atpI – ATP synthase subunit a, chloroplastic in Chlamydomonas reinhardtii

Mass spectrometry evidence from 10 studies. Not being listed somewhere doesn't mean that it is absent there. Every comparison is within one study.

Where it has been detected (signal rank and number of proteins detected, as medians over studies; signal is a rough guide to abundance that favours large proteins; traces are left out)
- cultured cells  no. 500 of 2800 (7 studies, 200 to 1200)

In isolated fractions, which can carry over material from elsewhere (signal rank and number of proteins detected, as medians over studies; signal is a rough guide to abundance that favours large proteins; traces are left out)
- thylakoids, BN-PAGE gel region  no. 53 of 820 (1 study)
- chloroplasts, thylakoid membranes  no. 70 of 380 (1 study)
- cultured cells, thylakoids  no. 580 of 2200 (1 study)